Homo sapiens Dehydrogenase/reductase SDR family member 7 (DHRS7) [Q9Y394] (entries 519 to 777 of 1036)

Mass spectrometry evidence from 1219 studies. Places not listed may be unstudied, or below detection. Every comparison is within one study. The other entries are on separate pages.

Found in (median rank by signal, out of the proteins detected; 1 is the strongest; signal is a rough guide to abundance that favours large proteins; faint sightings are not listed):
- ARPE-19 cells	rank 2400 of 6600 (2 studies, 2200 to 2600)
- Patu-T cells	rank 1600 of 2800 (1 study)
- ReN-derived astrocytes	rank 1400 of 2300 (1 study)
- cerebral cortex	rank 2200 of 5500 (4 studies, 960 to 2800)
- skin	rank 1800 of 3600 (8 studies, middle half 1500 to 1900)
- PEER cells	rank 1800 of 3400 (1 study)
- white matter	rank 1700 of 3100 (4 studies, 910 to 2700)
- tumor-associated macrophages	rank 2100 of 4700 (2 studies, 920 to 3200)
- H1299 cells	rank 2600 of 7300 (3 studies, 1800 to 3100)
- pancreatic stellate cells	rank 2000 of 4200 (1 study)
- nasal epithelium ALI culture	rank 2000 of 4300 (1 study)
- nasal epithelium ALI culture (Homo sapiens with Severe acute respiratory syndrome coronavirus 2)	rank 2000 of 4300 (1 study)
- carotid artery	rank 1400 of 2200 (1 study)
- SCC61 cells	rank 1700 of 3300 (1 study)
- Kasumi-1 cells	rank 2200 of 5200 (2 studies, 2000 to 2400)
- OKF6/TERT1 cells	rank 1900 of 4100 (1 study)
- lymphoblastoid cells	rank 1800 of 3600 (2 studies, 1100 to 2500)
- MM.1S cells	rank 2300 of 5600 (6 studies, 1300 to 3900)
- parietal cortex	rank 1800 of 3700 (1 study)
- WI-38 cells	rank 1500 of 2500 (1 study)
- HMC3 cells	rank 2800 of 8100 (2 studies, 2400 to 3100)
- SK-BR-3 cells	rank 2000 of 4400 (2 studies, 1900 to 2200)
- DAOY cells	rank 2400 of 5900 (2 studies, 2200 to 2500)
- melanoma tumor	rank 1600 of 2700 (1 study)
- colorectal cancer organoids	rank 2500 of 6300 (2 studies, 1800 to 3100)
- alveolar type 2 epithelial cells	rank 1600 of 2600 (1 study)
- HT-29 cells	rank 2700 of 7500 (5 studies, 1600 to 4600)
- occipital cortex	rank 1900 of 3800 (1 study)
- ML-2 cells	rank 2400 of 5800 (1 study)
- glomerulus	rank 1700 of 2900 (2 studies, 1300 to 2100)
- trophectoderm stem cells	rank 1700 of 3000 (1 study)
- colon submucosa/wall	rank 1700 of 3000 (1 study)
- Expi293F cells	rank 1800 of 3400 (1 study)
- iPSC-derived podocytes	rank 1800 of 3400 (1 study)
- BT40 cells	rank 2200 of 4600 (1 study)
- induced pluripotent stem cells	rank 2800 of 7700 (15 studies, middle half 2600 to 3200)
- Huh7 xenograft tumor (Homo sapiens with Mus musculus)	rank 2100 of 4400 (1 study)
- right ventricle myocardium	rank 1600 of 2600 (1 study)
- PC-3 and PC-3M cells	rank 1600 of 2600 (1 study)
- HBEC3-KT cells	rank 2200 of 4600 (1 study)
- umbilical vein endothelial cells	rank 2400 of 5900 (3 studies, 1700 to 2700)
- myoblasts (Homo sapiens with Zika virus)	rank 1800 of 3300 (1 study)
- SW480 cells	rank 2800 of 7400 (6 studies, 2200 to 3600)
- MIA PaCa-2 cells	rank 2500 of 6100 (9 studies, middle half 2200 to 3000)
- myoblasts	rank 1900 of 3400 (1 study)
- HPDE cells	rank 1600 of 2500 (1 study)
- H460 cells	rank 2200 of 4800 (2 studies, 1200 to 3200)
- HEL92.1.7 cells	rank 2400 of 5800 (1 study)
- Panc-1 cells	rank 2600 of 6600 (5 studies, 1600 to 3500)
- SW1710 cells	rank 1600 of 2500 (1 study)
- KBM-7 cells	rank 2800 of 7500 (1 study)
- MKN cells	rank 1500 of 2200 (1 study)
- right atrial appendage	rank 2000 of 3900 (1 study)
- kidney tubules	rank 2300 of 5000 (1 study)
- pancreatic ductal adenocarcinoma xenograft (Homo sapiens with Mus musculus)	rank 1700 of 2800 (1 study)
- PL45 cells	rank 1600 of 2500 (1 study)
- conventional CD4+ T cells	rank 1800 of 3000 (1 study)
- T2 cells	rank 2200 of 4700 (1 study)
- right atrium	rank 2400 of 5200 (2 studies, 2100 to 2600)
- A549-ACE2 cells	rank 2500 of 5700 (3 studies, 1600 to 2500)
- SF188 cells	rank 1700 of 2800 (1 study)
- CD34+ hematopoietic stem/progenitor cells	rank 2700 of 7000 (1 study)
- SKOV3-IP1 cells	rank 2600 of 6300 (1 study)
- premotor cortex	rank 2000 of 3700 (1 study)
- HCT-15 cells	rank 2500 of 5900 (2 studies, 1500 to 3600)
- TEX cells	rank 2700 of 6800 (1 study)
- HPNE cells	rank 2300 of 4900 (1 study)
- GP2d cells	rank 2600 of 6200 (1 study)
- heart	rank 2200 of 4300 (2 studies, 1900 to 2400)
- BJ-5ta cells	rank 2600 of 6400 (1 study)
- embryonic stem cells	rank 2800 of 7100 (4 studies, 2400 to 3100)
- iPSC-derived myoblasts	rank 2500 of 5700 (1 study)
- NB4 cells	rank 2300 of 4900 (2 studies, 1500 to 3200)
- giant cell tumor of bone cells	rank 2800 of 7000 (1 study)
- HMEC-1 cells	rank 1900 of 3300 (1 study)
- U251 cells	rank 2700 of 6600 (2 studies, 2700 to 2800)
- HFF cells infected with parasites (Toxoplasma gondii with Homo sapiens)	rank 2100 of 4000 (1 study)
- hCMEC/D3 cells	rank 2500 of 5500 (2 studies, 2100 to 2900)
- iPSC-derived cardiac cells	rank 2800 of 6800 (1 study)
- dentate gyrus	rank 2400 of 4900 (1 study)
- luminal progenitor cells	rank 2600 of 5800 (1 study)
- A549-ACE2 cells (Homo sapiens with Severe acute respiratory syndrome coronavirus 2)	rank 2600 of 5700 (3 studies, 1500 to 2600)
- activated CD4+ T cells	rank 2000 of 3400 (1 study)
- RT-112 cells	rank 1700 of 2600 (1 study)
- NALM-6 cells	rank 3100 of 8100 (1 study)
- renal proximal tubular epithelial cells (Homo sapiens with BK polyomavirus)	rank 2900 of 7500 (1 study)
- bone marrow mesenchymal stem cells	rank 2500 of 5500 (2 studies, 2200 to 2800)
- NBL-S cells	rank 2100 of 3900 (1 study)
- HFFF2 cells	rank 2800 of 6700 (1 study)
- small airway	rank 1700 of 2600 (1 study)
- SET-2 cells	rank 2600 of 5900 (1 study)
- intrahepatic cholangiocarcinoma cell lines	rank 1800 of 2700 (1 study)
- PNT1A cells	rank 2500 of 5300 (1 study)
- PL-21 cells	rank 2600 of 5700 (1 study)
- THP-1 cells	rank 2700 of 6100 (10 studies, middle half 2000 to 3100)
- HUVEC-CS cells	rank 2600 of 5900 (1 study)
- MDA-MB-231 cells	rank 2600 of 5600 (21 studies, middle half 1900 to 3200)
- HSC-6 cells	rank 2000 of 3200 (1 study)
- renal proximal tubular epithelial cells	rank 3000 of 7500 (1 study)
- stem cell-derived cerebral organoids	rank 2600 of 5600 (1 study)
- MAST109 cells	rank 3200 of 8700 (1 study)
- U1 cells (Homo sapiens with Human immunodeficiency virus 1)	rank 2800 of 6400 (1 study)
- nasal mucosa	rank 2200 of 4000 (1 study)
- MOLT-4 cells	rank 2800 of 6100 (1 study)
- UM-UC-3 cells	rank 2300 of 4100 (2 studies, 1900 to 2700)
- Burkitt lymphoma tumor	rank 2500 of 4900 (1 study)
- RCC4 cells	rank 2800 of 6300 (1 study)
- tonsil	rank 2100 of 3600 (2 studies, 1400 to 2800)
- SNU-387 cells	rank 2800 of 6300 (2 studies, 2400 to 3200)
- iPSC-derived cardiomyocyte differentiation culture	rank 2300 of 4400 (1 study)
- Mast97 cells	rank 3300 of 8700 (1 study)
- dermal lymphatic endothelial cells	rank 2400 of 4600 (1 study)
- LN-229 cells	rank 1900 of 2900 (1 study)
- metastatic pancreatic ductal adenocarcinoma tumor	rank 3000 of 7000 (1 study)
- RC-K8 cells	rank 3200 of 7800 (1 study)
- MDA-MB-231-LM2 cells	rank 2700 of 5600 (1 study)
- KG-1 cells	rank 2800 of 6000 (1 study)
- RPTEC/TERT1 cells	rank 2300 of 4000 (1 study)
- JSQ-3 cells	rank 2100 of 3300 (1 study)
- stem cell-derived cardiomyocyte aggregates	rank 2300 of 4000 (1 study)
- bone marrow mesenchymal progenitor cells	rank 2200 of 3500 (1 study)
- stratum corneum	rank 2200 of 3500 (1 study)
- SiHa cells (Homo sapiens with Human papillomavirus type 16)	rank 2300 of 3900 (1 study)
- BxPC-3 cells	rank 2200 of 3300 (3 studies, 1300 to 2300)
- MFM223 and MDA-MB-231 cells	rank 3100 of 6900 (1 study)
- NCI-H929 cells	rank 3500 of 8500 (1 study)
- cardiac organoids	rank 2300 of 3700 (1 study)
- hTERT RPE-1 cells	rank 3300 of 7800 (2 studies, 2500 to 4100)
- MOLT-16 cells	rank 2200 of 3400 (1 study)
- SK-N-SH cells (Homo sapiens with Severe acute respiratory syndrome coronavirus 2)	rank 2600 of 4600 (1 study)
- SKM-1 cells	rank 2900 of 6000 (1 study)
- SK-N-BE(2)-C cells	rank 2600 of 4700 (1 study)
- brain microvascular endothelial cells	rank 2700 of 5100 (4 studies, 2200 to 3100)
- U937 cells	rank 3000 of 6100 (4 studies, 1800 to 3200)
- entorhinal cortex	rank 2600 of 4800 (1 study)
- tumor pericytes	rank 2800 of 5600 (1 study)
- T-REx-293 cells	rank 3200 of 7100 (2 studies, 2700 to 3600)
- HPB-ALL cells	rank 2200 of 3200 (1 study)
- LM3 cells	rank 2800 of 5300 (1 study)
- OCI-Ly1 cells	rank 3400 of 7900 (1 study)
- endometrium	rank 2400 of 4000 (1 study)
- Ewing sarcoma cells	rank 3300 of 7300 (1 study)
- cardiac microtissue	rank 2200 of 3300 (1 study)
- SW480 and SW620 cells	rank 2300 of 3700 (1 study)
- diffuse intrinsic pontine glioma cells	rank 2200 of 3300 (1 study)
- spleen	rank 2200 of 3200 (1 study)
- Merkel cell carcinoma xenograft tumor (Homo sapiens with Mus musculus)	rank 4000 of 11000 (1 study)
- TIG-3 cells	rank 3200 of 6700 (1 study)
- HSB-2 cells	rank 2300 of 3300 (1 study)
- LOUCY cells	rank 2400 of 3600 (1 study)
- Ewing sarcoma xenograft tumors (Homo sapiens with Mus musculus)	rank 2900 of 5600 (1 study)
- C3A cells	rank 2300 of 3400 (1 study)
- perirhinal cortex	rank 2800 of 4900 (1 study)
- SK-N-SH cells	rank 2300 of 3300 (1 study)
- A375 cells	rank 3000 of 5600 (8 studies, middle half 2500 to 3800)
- EOL-1 cells	rank 3000 of 5900 (1 study)
- K562 cells	rank 3300 of 7100 (13 studies, middle half 2800 to 3800)
- RS4;11 cells	rank 3100 of 5800 (1 study)
- iPSC-derived retinal pigment epithelium	rank 3500 of 7600 (1 study)
- embryoid bodies	rank 3400 of 7200 (1 study)
- SW1990 cells	rank 3400 of 7000 (1 study)
- HPAC cells	rank 3200 of 6100 (1 study)
- BEAS-2B cells	rank 2900 of 5200 (2 studies, 1300 to 4500)
- AC16 cells	rank 3300 of 6500 (2 studies, 3200 to 3400)
- SeAx cells	rank 2400 of 3500 (1 study)
- A549 cells (Homo sapiens with Simian adenovirus Y25 with Severe acute respiratory syndrome coronavirus 2)	rank 3300 of 6400 (1 study)
- HCCLM3 cells	rank 3200 of 5800 (1 study)
- iPSC-derived cardiomyocytes	rank 3300 of 6400 (4 studies, 1400 to 4300)
- meibomian gland carcinoma cells	rank 2600 of 3800 (1 study)
- temporal lobe	rank 2600 of 3800 (1 study)
- OV81.2 cells	rank 3600 of 7200 (1 study)
- trophectoderm-like cells	rank 4000 of 8600 (1 study)
- KM12 cells	rank 3200 of 5500 (2 studies, 2100 to 4200)
- pluripotent stem cells	rank 3200 of 5600 (1 study)
- HEK293 Flp-In cells	rank 3900 of 8400 (1 study)
- 1321N1 cells	rank 4500 of 11000 (1 study)
- hippocampal graft (Homo sapiens with Mus musculus)	rank 3800 of 7600 (1 study)
- hippocampus	rank 2800 of 4200 (3 studies, 2000 to 3400)
- A375R cells	rank 3300 of 5600 (1 study)
- T-ALL cells	rank 3800 of 7500 (1 study)
- osteosarcoma cells	rank 3700 of 7100 (1 study)
- OCI-AML2 cells	rank 3200 of 5200 (2 studies, 2300 to 4100)
- cancer cell lines	rank 3700 of 6900 (2 studies, 2500 to 4900)
- A673 cells	rank 3400 of 5900 (2 studies, 3300 to 3500)
- SUM159PT cells	rank 3300 of 5600 (4 studies, 2800 to 3800)
- aortic smooth muscle cells	rank 3300 of 5300 (1 study)
- HaCaT cells (Homo sapiens with Human alphaherpesvirus 1)	rank 3700 of 6600 (1 study)
- Mono-Mac-6 cells	rank 3600 of 6000 (1 study)
- blastocyst	rank 3500 of 5800 (1 study)
- MelJuSo cells	rank 3800 of 6700 (1 study)
- LM2 cells	rank 4100 of 7400 (1 study)
- germinal vesicle oocytes	rank 3700 of 6000 (1 study)
- MM6 cells	rank 3700 of 5900 (1 study)
- THP-1 cells (Homo sapiens with Semliki Forest virus)	rank 3400 of 4900 (1 study)
- CA1 region of hippocampus	rank 3600 of 5300 (1 study)
- mesangial cells	rank 4100 of 6800 (1 study)
- liver sinusoidal endothelial cells	rank 4100 of 6800 (1 study)
- IGROV1 cells	rank 3600 of 5200 (1 study)
- AsPC-1 cells	rank 4200 of 6700 (1 study)
- BT-549 cells	rank 4400 of 7200 (2 studies)
- MDA-MB-468 cells	rank 4900 of 8200 (2 studies, 3500 to 6300)
- OPM-2 cells	rank 5500 of 8100 (1 study)

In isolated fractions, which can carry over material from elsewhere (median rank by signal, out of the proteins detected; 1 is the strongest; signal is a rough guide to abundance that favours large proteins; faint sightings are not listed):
- PC-3 cells, extracellular vesicles	rank 1 of 3600 (1 study)
- LNCaP cells, extracellular vesicles	rank 7 of 3800 (1 study)
- metastatic melanoma tissue, extracellular vesicles	rank 180 of 6000 (1 study)
- Caco-2 cells, membranes	rank 210 of 2600 (1 study)
- lung, extracellular vesicles	rank 170 of 1800 (1 study)
- kidney tubulointerstitium, cellular fraction	rank 190 of 2000 (1 study)
- glomerulus, cellular fraction	rank 230 of 2300 (1 study)
- lung adenocarcinoma cell lines, membranes	rank 220 of 2200 (1 study)
- gastric mucus, mucus	rank 160 of 970 (1 study)
- HEK293T cells, SEC61b-positive ER membrane vesicles	rank 230 of 1700 (1 study)
- NB-EBC1 cells, plasma membrane	rank 410 of 5000 (1 study)
- SHEP21N cells, membranes	rank 340 of 3200 (1 study)
- liver, microsomes	rank 380 of 3800 (1 study)
- PNT2 cells, membranes	rank 340 of 3000 (1 study)
- N/TERT keratinocytes, cell surface	rank 340 of 2800 (1 study)
- SH-SY5Y cells, plasma membrane	rank 440 of 4600 (1 study)
- IMR-90 cells, insoluble fraction	rank 570 of 7300 (1 study)
- THP-1 macrophages, lipid droplets	rank 270 of 1600 (1 study)
- NBL-S cells, plasma membrane	rank 480 of 4800 (1 study)
- U2OS cells, mitochondrial membranes	rank 450 of 3600 (1 study)
- glioblastoma cells, mitochondria-associated membranes	rank 660 of 7500 (1 study)
- neuroblastoma xenograft, plasma membrane	rank 510 of 4300 (1 study)
- adipocytes, extracellular vesicles	rank 240 of 920 (1 study)
- blood plasma, extracellular vesicles	rank 450 of 2700 (2 studies, 320 to 570)
- PC-3 cells, membranes	rank 580 of 4600 (1 study)
- IMR-90 cells, soluble fraction	rank 740 of 7100 (1 study)
- SK-BR-3 cells, membranes	rank 470 of 2500 (1 study)
- HEK293T cells, REEP5-positive ER membrane vesicles	rank 570 of 3700 (1 study)
- MRC-5 cells, membranes	rank 530 of 2800 (1 study)
- NCI-H358 cells in decellularized lung scaffold, extracellular matrix extract (Homo sapiens with Rattus norvegicus)	rank 560 of 3000 (1 study)
- cerebral cortex, microvessels	rank 810 of 6100 (1 study)
- P493-6 cells, membranes	rank 590 of 2700 (1 study)
- ascites, extracellular vesicles	rank 610 of 2900 (1 study)
- NLF cells, plasma membrane	rank 750 of 4300 (1 study)
- brain microvessels, microvessels	rank 460 of 1600 (1 study)
- U2OS cells, mitochondria-enriched membranes	rank 720 of 3900 (1 study)
- myoblasts, membranes	rank 650 of 3000 (1 study)
- SK-N-AS cells, plasma membrane	rank 790 of 4400 (1 study)
- MCF-12F cells, mitochondria	rank 580 of 2100 (1 study)
- retina, RIPA buffer extract	rank 860 of 4600 (1 study)
- HEK293 cells, mitochondria	rank 1100 of 7000 (2 studies, 690 to 1400)
- angular gyrus, Sarkosyl-soluble fraction	rank 810 of 4000 (1 study)
- DOK cells, migrasomes	rank 610 of 2300 (1 study)
- 16HBE14o- cells, microvesicles	rank 790 of 3800 (1 study)
- HEK293F cells, microsomes	rank 760 of 3500 (1 study)
- HCT116 cells, membranes	rank 720 of 3100 (2 studies, 360 to 1100)
- SH-SY5Y cells, extracellular neuromelanin-like granules	rank 560 of 1900 (1 study)
- SK-N-BE(2)-C cells, plasma membrane	rank 910 of 4900 (1 study)
- NCCIT cells, membranes	rank 800 of 3400 (1 study)
- hippocampus, RIPA buffer extract	rank 900 of 4200 (1 study)
- pancreatic cancer cell lines, cell surface	rank 830 of 3600 (1 study)
- angular gyrus, sarkosyl-insoluble fraction	rank 1200 of 7500 (1 study)
- IMR-5 cells, plasma membrane	rank 950 of 4500 (1 study)
- brain white matter, myelin	rank 960 of 4600 (1 study)
- HEK293 cells, nucleoplasm	rank 910 of 4000 (1 study)
- Kelly cells, plasma membrane	rank 850 of 3400 (1 study)
- virions (Human betaherpesvirus 5 with Homo sapiens)	rank 790 of 2800 (1 study)